## Proteome of Streptomyces coelicolor chromosome-change strain 8H1B versus wild type (rows 1–351 of 702)

Streptomyces coelicolor colonies spontaneously give rise to strains with gross chromosome changes, mainly deletions and amplifications near the ends of the linear chromosome. These strains produce more secondary metabolites but grow less well. Strain 8H1B, one such isolate, and the wild type were grown as colonies on soya flour–mannitol agar for five days, and whole-colony proteomes were compared.

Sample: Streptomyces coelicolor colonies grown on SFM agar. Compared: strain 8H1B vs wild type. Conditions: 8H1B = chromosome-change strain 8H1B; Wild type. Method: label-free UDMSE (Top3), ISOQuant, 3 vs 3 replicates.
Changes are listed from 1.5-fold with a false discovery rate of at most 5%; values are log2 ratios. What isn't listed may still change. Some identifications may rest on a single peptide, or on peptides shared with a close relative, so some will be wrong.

Of 2058 proteins tested, 344 were higher and 358 lower in “8H1B” than in “Wild type”.

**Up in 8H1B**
• SCO5090, Actinorhodin polyketide synthase bifunctional cyclase/dehydratase: +7.0, 3/3 agree
• SCO5088, Actinorhodin polyketide putative beta-ketoacyl synthase 2: +6.6, 3/3 agree
• SCO5087, Actinorhodin polyketide putative beta-ketoacyl synthase 1: +6.4, 3/3 agree
• SCO0200, UspA domain-containing protein: +6.1, 3/3 agree
• SCO5078: +6.0, 3/3 agree
• SCO5081: +5.9, 3/3 agree
• actIII, Putative ketoacyl reductase: +5.2, 3/3 agree
• SCO0179, Zinc-containing dehydrogenase: +5.1, 3/3 agree
• SCO5080: +5.0, 3/3 agree
• SCO6281, FAD-binding protein: +5.0, 3/3 agree
• SCO0199, Alcohol dehydrogenase: +5.0, 3/3 agree
• SCO6075, Calcineurin-like phosphoesterase domain-containing protein: +4.7, 3/3 agree
• SCO0795, Elongation factor G-binding protein C-terminal treble-clef zinc-finger domain-containing protein: +4.7, 3/3 agree
• SCO5073, Oxidoreductase: +4.5, 3/3 agree
• SCO5071, Hydroxylacyl-CoA dehydrogenase: +4.3, 3/3 agree
• SCO3097, Secreted protein: +4.2, 3/3 agree
• SCO0394, PIG-L family deacetylase: +4.0, 3/3 agree
• SCO5072, Hydroxylacyl-CoA dehydrogenase: +4.0, 3/3 agree
• actVB, Actinorhodin polyketide dimerase: +3.9, 3/3 agree
• SCO5079: +3.8, 3/3 agree
• SCO6277, Epoxide hydrolase: +3.5, 3/3 agree
• SCO5075: +3.4, 3/3 agree
• SCO5074, Dehydratase: +3.4, 3/3 agree
• SCO6283, NAD(P)-binding domain-containing protein: +3.4, 3/3 agree
• SCO6282, 3-oxoacyl-[acyl-carrier protein] reductase: +3.3, 3/3 agree
• SCO1661, Glycerol-3-phosphate dehydrogenase: +3.2, 3/3 agree
• SCO0168, Possible regulator protein: +3.1, 3/3 agree
• SCO0256, diacetyl reductase [(S)-acetoin forming]: +3.1, 3/3 agree
• argB, Acetylglutamate kinase: +3.0, 3/3 agree
• SCO0198, UspA domain-containing protein: +3.0, 3/3 agree
• SCO0204, LuxR family two-component response regulator: +3.0, 3/3 agree
• SCO1872, Glycerol operon regulatory protein: +2.8, 3/3 agree
• SCO3945: +2.7, 3/3 agree
• SCO3092, Oxidoreductase: +2.6, 3/3 agree
• SCO0259, 2-deoxy-scyllo-inosamine dehydrogenase: +2.6, 3/3 agree
• SCO6279, Diaminobutyrate-pyruvate aminotransferase: +2.6, 3/3 agree
• SCO4950: +2.5, 3/3 agree
• SCO0848, Oxidoreductase: +2.5, 3/3 agree
• SCO5101, SPOR domain-containing protein: +2.4, 3/3 agree
• SCO0930, Lipoprotein: +2.4, 3/3 agree
• SCO6264, Reductase: +2.4, 3/3 agree
• SCO1373, Glutamate--cysteine ligase: +2.4, 3/3 agree
• SCO6433, (S)-ureidoglycine aminohydrolase cupin domain-containing protein: +2.3, 3/3 agree
• argD, Acetylornithine aminotransferase: +2.3, 3/3 agree
• SCO2494, Pyruvate, phosphate dikinase: +2.3, 3/3 agree
• tal1, Transaldolase 1: +2.3, 3/3 agree
• SCO6041, Coproporphyrinogen III oxidase: +2.2, 3/3 agree
• SCO6834: +2.2, 3/3 agree
• SCO5077: +2.1, 3/3 agree
• SCO4873, Class I SAM-dependent methyltransferase: +2.1, 3/3 agree
• SCO4246, Gp5/Type VI secretion system Vgr protein OB-fold domain-containing protein: +2.0, 3/3 agree
• SCO5952, Membrane protein: +2.0, 3/3 agree
• SCO6276, Secreted protein: +2.0, 3/3 agree
• SCO2913, CysO-cysteine peptidase: +1.9, 3/3 agree
• SCO0324, Secreted protein: +1.9, 3/3 agree
• SCO1534, DNA polymerase III: +1.9, 3/3 agree
• rimO, Ribosomal protein uS12 methylthiotransferase RimO: +1.9, 3/3 agree
• SCO4584, Membrane protein: +1.9, 3/3 agree
• SCO3222, Secreted protein: +1.9, 3/3 agree
• SCO1841, VOC domain-containing protein: +1.8, 3/3 agree
• SCO5389, Uncharacterized protein: +1.8, 3/3 agree
• SCO4948: +1.8, 3/3 agree
• SCO5535, Carboxyl transferase: +1.7, 3/3 agree
• SCO1366, Transcription regulator PadR N-terminal domain-containing protein: +1.7, 3/3 agree
• SCO1897, Lactose phosphotransferase system repressor: +1.7, 3/3 agree
• galK, Galactokinase: +1.7, 3/3 agree
• SCO0617, Probable phosphoketolase: +1.7, 3/3 agree
• SCO5166, RNA helicase: +1.7, 3/3 agree
• SCO6995, Protease: +1.7, 3/3 agree
• SCO4031, Integral membrane transport protein: +1.7, 3/3 agree
• argJ, Arginine biosynthesis bifunctional protein ArgJ: +1.6, 3/3 agree
• SCO2986, Organic hydroperoxide resistance protein: +1.6, 3/3 agree
• SCO2183: +1.6, 3/3 agree
• SCO0289, Probable transcriptional regulator: +1.6, 3/3 agree
• SCO1565, glycerophosphodiester phosphodiesterase: +1.6, 3/3 agree
• SCO4947: +1.6, 3/3 agree
• SCO0361, Fumarylacetoacetase-like C-terminal domain-containing protein: +1.5, 3/3 agree
• SCO2394, Secreted protein: +1.5, 3/3 agree
• SCO0331, Short chain oxidoreductase (Putative secreted protein): +1.5, 3/3 agree
• SCO4157, Protease: +1.5, 3/3 agree
• SCO3918, Nudix hydrolase domain-containing protein: +1.5, 3/3 agree
• SCO4471, Secreted protein: +1.4, 3/3 agree
• SCO6265: +1.4, 3/3 agree
• SCO3244, Secreted protein: +1.4, 3/3 agree
• SCO5747, Regulatory protein: +1.4, 3/3 agree
• SCO1900, Integral membrane sugar transport protein: +1.4, 3/3 agree
• SCO0383, Glycosyltransferase subfamily 4-like N-terminal domain-containing protein: +1.4, 3/3 agree
• SCO1453, Luciferase-like domain-containing protein: +1.4, 3/3 agree
• SCO5265, DUF4097 domain-containing protein: +1.4, 3/3 agree
• SCO5204, UPF0182 protein SCO5204: +1.4, 3/3 agree
• SCO2363, ATP/GTP-binding protein: +1.4, 3/3 agree
• SCO4754, Transcriptional regulator: +1.3, 3/3 agree
• SCO2505, ABC-transporter metal-binding lipoprotein: +1.3, 3/3 agree
• SCO5076: +1.3, 3/3 agree
• leuB, 3-isopropylmalate dehydrogenase: +1.3, 3/3 agree
• SCO0208, Pyruvate, phosphate dikinase: +1.3, 3/3 agree
• SCO1085, Acyltransferase: +1.3, 3/3 agree
• SCO3835, Dehydrogenase: +1.3, 3/3 agree
• SCO1571, Pyridoxamine 5'-phosphate oxidase N-terminal domain-containing protein: +1.3, 3/3 agree
• SCO0260, ABM domain-containing protein: +1.3, 3/3 agree
• SCO2065, DUF2252 domain-containing protein: +1.3, 3/3 agree
• SCO0382, GDP-mannose 6-dehydrogenase: +1.3, 3/3 agree
• ribH, 6,7-dimethyl-8-ribityllumazine synthase: +1.3, 3/3 agree
• pdxH, Pyridoxine/pyridoxamine 5'-phosphate oxidase: +1.3, 3/3 agree
• SCO1113, Glycosyl hydrolase: +1.3, 3/3 agree
• SCO4963, ABC-type xenobiotic transporter: +1.3, 3/3 agree
• SCO4164: +1.3, 3/3 agree
• SCO1422, Membrane protein: +1.2, 3/3 agree
• SCO4921: +1.2, 3/3 agree
• dao, D-amino-acid oxidase: +1.2, 3/3 agree
• SCO4689, Cupin type-2 domain-containing protein: +1.2, 3/3 agree
• SCO5567, DNA methylase: +1.2, 3/3 agree
• SCO5584: +1.2, 3/3 agree
• SCO3048, Membrane protein: +1.2, 3/3 agree
• SCO4651, Putative lipoprotein SCO4651: +1.2, 3/3 agree
• SCO4030, Lipid/polyisoprenoid-binding YceI-like domain-containing protein: +1.2, 3/3 agree
• SCO2015, Nucleotidase: +1.2, 3/3 agree
• SCO0387, Bi-domain oxidoreductase: +1.2, 3/3 agree
• SCO0170, CBS domain-containing protein: +1.2, 3/3 agree
• SCO2439, Calcium-binding protein: +1.2, 3/3 agree
• SCO0277, Peptidase E: +1.2, 3/3 agree
• SCO4244, Uncharacterized protein: +1.2, 3/3 agree
• carB, Carbamoyl phosphate synthase large chain: +1.2, 3/3 agree
• SCO1801, Two component response regulator: +1.1, 3/3 agree
• SCO4472, Secreted protein: +1.1, 3/3 agree
• SCO4583, Polyprenyl diphosphate synthase: +1.1, 2/2 agree

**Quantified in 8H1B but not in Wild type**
• SCO5089, Actinorhodin polyketide synthase acyl carrier protein: 3/3 replicates
• SCO0428, TetR family transcriptional regulator: 3/3 replicates
• SCO0158, Oxidoreductase: 3/3 replicates
• actII-4, Probable actinorhodin operon activatory protein: 3/3 replicates
• SCO1086, Transglutaminase-like domain-containing protein: 3/3 replicates
• SCO6824, Phosphonopyruvate decarboxylase: 3/3 replicates
• SCO2440, Transcriptional regulator: 3/3 replicates
• SCO0329, Esterase: 3/3 replicates
• SCO2911, MoaD/ThiS family protein: 3/3 replicates
• SCO6286, Regulatory protein: 3/3 replicates
• SCO0257, Amidohydrolase-related domain-containing protein: 3/3 replicates
• SCO4020, Two component system response regulator: 3/3 replicates
• pkaB, Serine/threonine-protein kinase PkaB: 3/3 replicates
• SCO1700, Membrane protein: 3/3 replicates
• SCO0214, Pyridoxamine 5'-phosphate oxidase family protein: 3/3 replicates
• SCO0217: 3/3 replicates
• SCO1782, Membrane protein: 3/3 replicates
• SCO6284, Decarboxylase: 3/3 replicates
• SCO0174, DNA-binding protein: 3/3 replicates
• SCO1555, Methyltransferase: 3/3 replicates
• SCO7066: 3/3 replicates
• SCO5458, Lipoprotein: 3/3 replicates
• SCO0335, Secreted protein: 3/3 replicates
• SCO0169, CBS domain-containing protein: 3/3 replicates
• SCO0723, Nucleoside/nucleotide kinase family protein: 3/3 replicates
• SCO5035, ABC transporter ATP-binding protein: 3/3 replicates
• SCO3229, 4-hydroxyphenylpyruvic acid dioxygenase: 3/3 replicates
• SCO6019, Uncharacterized protein: 3/3 replicates
• SCO3216, Integral membrane ATPase: 3/3 replicates
• SCO0960, Hydrolase (Putative secreted protein): 3/3 replicates
• SCO0224, Questin oxidase family protein: 3/3 replicates
• SCO3239, Hydrolase TatD: 3/3 replicates
• SCO3248: 3/3 replicates
• fabH2, Beta-ketoacyl-[acyl-carrier-protein] synthase III 2: 3/3 replicates
• SCO2257, ABC-type xenobiotic transporter: 3/3 replicates
• SCO6607, SAM-dependent methyltransferase: 3/3 replicates
• SCO4336, MarR-family protein: 3/3 replicates
• SCO5333, YDG domain-containing protein: 3/3 replicates
• SCO5285: 3/3 replicates
• SCO0345, Probable IclR family regulator (Putative secreted protein): 3/3 replicates
• SCO1574, FMN-binding domain-containing protein: 3/3 replicates
• SCO2671, Globin: 3/3 replicates

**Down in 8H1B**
• SCO7657, Secreted protein: -7.0, 2/2 agree
• nuoB1, NADH-quinone oxidoreductase subunit B 1: -6.0, 2/2 agree
• SCO7443: -4.8, 2/2 agree
• SCO7590: -4.7, 3/3 agree
• SCO7191, Secreted protein: -4.6, 2/2 agree
• SCO1630: -4.3, 3/3 agree
• SCO7699, Nucleotide-binding protein: -4.2, 3/3 agree
• SCO1626, Cytochrome P450: -4.2, 3/3 agree
• SCO6749, Histidine kinase/HSP90-like ATPase domain-containing protein: -4.1, 3/3 agree
• SCO7269, DinB-like domain-containing protein: -4.0, 2/2 agree
• SCO7404, SAM-dependent methyltransferase: -3.9, 3/3 agree
• SCO1628: -3.8, 2/2 agree
• SCO7324, Regulatory protein: -3.6, 3/3 agree
• cyc2, Germacradienol/geosmin synthase: -3.3, 3/3 agree
• SCO7511: -3.3, 2/2 agree
• coaD, Phosphopantetheine adenylyltransferase: -3.2, 2/2 agree
• SCO5864, DUF4193 domain-containing protein: -3.2, 3/3 agree
• SCO5100, GntR-family regulatory protein: -3.0, 3/3 agree
• SCO3487, Hydrolase: -3.0, 3/3 agree
• htpG, Chaperone protein HtpG: -2.9, 3/3 agree
• SCO6440, Putative (5-formylfuran-3-yl)methyl phosphate synthase: -2.9, 3/3 agree
• SCO0638, Lipoprotein: -2.7, 3/3 agree
• SCO7701, Geranyl diphosphate 2-C-methyltransferase: -2.7, 3/3 agree
• SCO0374, ABC transport protein: -2.6, 3/3 agree
• SCO7112, ECF-family RNA polymerase sigma factor: -2.5, 3/3 agree
• SCO5716, Peptide transport system secreted peptide binding protein: -2.3, 3/3 agree
• SCO0919, PRC and DUF2382 domain-containing protein: -2.3, 3/3 agree
• SCO5317, Putative polyketide beta-ketoacyl synthase 2: -2.3, 3/3 agree
• SCO5270, AAA+ ATPase domain-containing protein: -2.2, 3/3 agree
• SCO3480, 3,6-anhydro-alpha-L-galactonate cycloisomerase: -2.2, 3/3 agree
• hpd, 4-hydroxyphenylpyruvate dioxygenase: -2.2, 3/3 agree
• SCO3481, Glycosyl hydrolase: -2.2, 3/3 agree
• SCO3486, 3,6-anhydro-alpha-L-galactose dehydrogenase: -2.2, 3/3 agree
• gvpA2, Gas vesicle protein A2: -2.2, 3/3 agree
• SCO3538, Uncharacterized protein: -2.1, 2/2 agree
• SCO6409: -2.1, 3/3 agree
• SCO3966, Secreted protein: -2.1, 3/3 agree
• SCO4920, DeoR-family transcriptional regulator: -2.0, 3/3 agree
• SCO5783, RCK C-terminal domain-containing protein: -2.0, 3/3 agree
• SCO5321, Putative polyketide hydroxylase: -2.0, 3/3 agree
• SCO6611, Pyridoxamine 5'-phosphate oxidase N-terminal domain-containing protein: -2.0, 3/3 agree
• SCO6497: -2.0, 3/3 agree
• SCO7250, N-acetylmuramoyl-L-alanine amidase: -1.9, 3/3 agree
• SCO1172, N-acetylmuramoyl-L-alanine amidase: -1.9, 2/2 agree
• SCO1637, WYL domain-containing protein: -1.9, 3/3 agree
• SCO7617, SAM-dependent methyltransferase: -1.9, 3/3 agree
• SCO0871, histidine kinase: -1.9, 2/2 agree
• SCO5995, Secreted protein: -1.9, 3/3 agree
• SCO5318, Putative polyketide beta-ketoacyl synthase 1: -1.9, 3/3 agree
• SCO0591, Lysozyme: -1.9, 3/3 agree
• SCO5479, Oligopeptide ABC transporter ATP-binding protein: -1.8, 3/3 agree
• SCO5268, Trypsin-co-occurring domain-containing protein: -1.8, 3/3 agree
• ispG2, 4-hydroxy-3-methylbut-2-en-1-yl diphosphate synthase (flavodoxin) 2: -1.8, 3/3 agree
• SCO0932, Integral membrane protein: -1.8, 3/3 agree
• SCO7130, DUF427 domain-containing protein: -1.8, 3/3 agree
• SCO0714, Oxidoreductase: -1.7, 3/3 agree
• SCO4678, HTH cro/C1-type domain-containing protein: -1.7, 3/3 agree
• SCO3485, LacI-family transcriptional regulator: -1.7, 3/3 agree
• SCO1339, Tetracyclin repressor-like C-terminal group 31 domain-containing protein: -1.7, 3/3 agree
• SCO2529, Neutral metalloproteinase: -1.7, 3/3 agree
• SCO6549, Methyltransferase domain-containing protein: -1.7, 3/3 agree
• SCO3478, Dehydrogenase: -1.7, 3/3 agree
• SCO2521, Uncharacterized protein: -1.6, 3/3 agree
• SCO0585: -1.6, 3/3 agree
• SCO2138, Uncharacterized protein: -1.6, 3/3 agree
• SCO5798, Secreted protein: -1.6, 3/3 agree
• SCO2192, Regulator: -1.6, 3/3 agree
• SCO7081, Phospholipase: -1.6, 3/3 agree
• SCO6963, Lipoprotein: -1.5, 3/3 agree
• SCO2523, CobQ/CobB/MinD/ParA nucleotide binding domain-containing protein: -1.5, 3/3 agree
• def4, Peptide deformylase 4: -1.5, 3/3 agree
• SCO5834, Membrane protein: -1.5, 3/3 agree
• SCO0498, L-lysine N6-monooxygenase MbtG: -1.5, 3/3 agree
• SCO3456, Secreted protein: -1.5, 3/3 agree
• SCO4908, RNA polymerase sigma factor: -1.4, 3/3 agree
• SCO6310, Cytochrome P450: -1.4, 2/2 agree
• SCO3484, Secreted sugar-binding protein: -1.4, 3/3 agree
• hmgA, Homogentisate 1,2-dioxygenase: -1.4, 3/3 agree
• SCO6324, Hydrolase: -1.4, 3/3 agree
• SCO2795, Sugar binding secreted protein: -1.4, 3/3 agree
• rpmE, Large ribosomal subunit protein bL31: -1.4, 3/3 agree
• SCO5320, 42.8 kDa protein in whiE locus: -1.4, 3/3 agree
• SCO1773, Alanine dehydrogenase: -1.4, 3/3 agree
• SCO4339, Reductase: -1.4, 3/3 agree
• SCO0586: -1.4, 3/3 agree
• SCO5988, DUF6299 domain-containing protein: -1.3, 3/3 agree
• SCO4480, TetR-family transcriptional regulatory protein: -1.3, 3/3 agree
• SCO6797: -1.3, 3/3 agree
• SCO6795: -1.3, 3/3 agree
• rex, Redox-sensing transcriptional repressor Rex: -1.3, 3/3 agree
• SCO4675, Rpn family recombination-promoting nuclease/putative transposase: -1.3, 3/3 agree
• SCO1293, GNAT family N-acetyltransferase: -1.3, 2/2 agree
• SCO5975: -1.3, 3/3 agree
• SCO2471, Secreted protein: -1.3, 3/3 agree
• SCO4298, Carboxylic ester hydrolase: -1.3, 3/3 agree
• SCO3385, L-allo-threonine aldolase: -1.3, 3/3 agree
• SCO1636, WYL domain-containing protein: -1.3, 3/3 agree
• SCO3951, Luciferase-like domain-containing protein: -1.3, 3/3 agree
• SCO0740, Hydrolase: -1.2, 3/3 agree
• SCO2884, biflaviolin synthase: -1.2, 3/3 agree
• SCO5176, Reductase: -1.2, 3/3 agree
• SCO4026, ATP binding protein: -1.2, 3/3 agree
• SCO2231: -1.2, 3/3 agree
• SCO6195, Acetyl-coenzyme A synthetase: -1.2, 3/3 agree
• SCO4399, Transcriptional regulator: -1.2, 3/3 agree
• SCO5717, CobQ/CobB/MinD/ParA nucleotide binding domain-containing protein: -1.2, 3/3 agree
• nuoF, NADH-quinone oxidoreductase subunit F: -1.2, 3/3 agree
• SCO5209, TetR-family transcriptional regulator: -1.2, 2/2 agree
• SCO3146, Secreted protein: -1.2, 3/3 agree
• SCO4393, UPF0309 protein SCO4393: -1.2, 3/3 agree
• SCO1247, Methyltransferase type 11 domain-containing protein: -1.2, 3/3 agree
• SCO3780, Sugar hydrolase: -1.2, 3/3 agree
• SCO0948, Alpha-mannosidase: -1.2, 3/3 agree
• SCO5114: -1.2, 3/3 agree
• SCO4385, TetR-family transcriptional regulator: -1.1, 3/3 agree
• SCO6225, Secreted protein: -1.1, 3/3 agree
• SCO5396, Cellulose-binding protein: -1.1, 3/3 agree
• SCO4117, Membrane protein: -1.1, 3/3 agree
• SCO2275, Lipoprotein: -1.1, 3/3 agree
• SCO1204, Aldehyde dehydrogenase: -1.1, 3/3 agree
• SCO5248, N-acetylmuramoyl-L-alanine amidase domain-containing protein: -1.1, 3/3 agree
• SCO6590, Secreted esterase: -1.1, 3/3 agree
• SCO5275, ATP/GTP binding protein: -1.1, 3/3 agree
• SCO5751, Membrane protein: -1.1, 3/3 agree
• SCO0584, Cytochrome P450: -1.1, 3/3 agree
• SCO5817, DNA hydrolase with mutT domain: -1.1, 3/3 agree

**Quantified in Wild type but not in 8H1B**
• SCO7510: 3/3 replicates
• SCO7647, Calcium binding protein: 3/3 replicates
• SCO7356, Oxidoreductase: 3/3 replicates
• SCO7654, Oxidoreductase: 3/3 replicates
• SCO7452, O-methyltransferase: 3/3 replicates
• SCO7271, Ion channel subunit: 3/3 replicates
• SCO7319, Oxidoreductase: 3/3 replicates
• SCO5756, Ferritin/DPS domain-containing protein: 3/3 replicates
• SCO7293, AIM24 family protein: 3/3 replicates
• SCO7730, N-acetyltransferase domain-containing protein: 3/3 replicates
• SCO7451, ABM domain-containing protein: 3/3 replicates
• SCO7700, 2-methylisoborneol synthase: 3/3 replicates
• SCO7399, Possible binding-protein-dependent transport lipoprotein: 3/3 replicates
• SCO7455, Isochorismatase: 3/3 replicates
• SCO1627: 3/3 replicates
• SCO7655, Oxidoreductase: 3/3 replicates
• SCO7310, Regulatory protein: 3/3 replicates
• SCO6706, Glutathione-dependent aldehyde dehydrogenase: 3/3 replicates
• SCO7255, Chemotaxis protein: 3/3 replicates
• SCO7168, GntR-family transcriptional regulator: 3/3 replicates
• SCO3477, 2-deoxy-scyllo-inosamine dehydrogenase: 3/3 replicates
• SCO7323, Anti-sigma factor antagonist: 3/3 replicates
• SCO7266, 3-oxoacyl-[acyl-carrier protein] reductase: 3/3 replicates
• SCO7434, Lipoprotein: 3/3 replicates
• SCO7372, DoxX family protein: 3/3 replicates
• SCO2348, Secreted protein: 3/3 replicates
• SCO7573, Anti-sigma factor antagonist: 3/3 replicates
• SCO7359, Hydrolase: 3/3 replicates
• SCO7630, Isomerase: 3/3 replicates
• glgB2, 1,4-alpha-glucan branching enzyme GlgB 2: 3/3 replicates
• SCO3688, Coenzyme Q-binding protein COQ10 START domain-containing protein: 3/3 replicates
• SCO4412, Regulatory protein: 3/3 replicates
• SCO0061, Glycoside hydrolase family 125 protein: 3/3 replicates
• SCO7338: 3/3 replicates
• SCO4544, Histidine kinase/HSP90-like ATPase domain-containing protein: 3/3 replicates
• SCO2825, Amidase: 3/3 replicates
• SCO2667, PPM-type phosphatase domain-containing protein: 3/3 replicates
• SCO5712, Peptide transport ATP-binding protein: 3/3 replicates
• SCO7304, FAD-dependent oxidoreductase 2 FAD-binding domain-containing protein: 3/3 replicates
• SCO7524, Coenzyme Q-binding protein COQ10 START domain-containing protein: 3/3 replicates
• SCO7299, Stress-inducible protein: 3/3 replicates
• SCO2823, Decarboxylase: 3/3 replicates
• SCO7267, VOC domain-containing protein: 3/3 replicates
• SCO7247, UspA domain-containing protein: 3/3 replicates
• SCO5235, Sugar hydrolase: 3/3 replicates
• SCO6544, Membrane protein: 3/3 replicates
• SCO7241, Pyridine nucleotide-disulfide oxidoreductase domain-containing protein 2: 3/3 replicates
• SCO4047, Fe-S cluster assembly protein HesB: 3/3 replicates
• hyuA, D-hydantoinase: 3/3 replicates
• SCO7632, GlcNAc-PI de-N-acetylase: 3/3 replicates
• SCO7221, Polyketide synthase: 3/3 replicates
• SCO7321, PPM-type phosphatase domain-containing protein: 3/3 replicates
• acyP, Acylphosphatase: 3/3 replicates
• SCO6675, DNA-binding protein: 3/3 replicates
• SCO7320, protein-serine/threonine phosphatase: 3/3 replicates
• SCO4398, DNA primase/polymerase bifunctional N-terminal domain-containing protein: 3/3 replicates
• SCO6496, Dehydrogenase: 3/3 replicates

The actinorhodin polyketide synthase and tailoring enzymes rise strongly (SCO5090 about 127-fold, SCO5088 and SCO5087 about 90-fold), and actII-4 and SCO5089 are detected only in the mutant. Proteins from several SCO0xxx genes (SCO0179, SCO0199, SCO0200) also rise strongly. Many SCO7xxx proteins fall or are not detected, including SCO7657 (down about 129-fold) and 2-methylisoborneol synthase, and geosmin synthase is about 10-fold lower.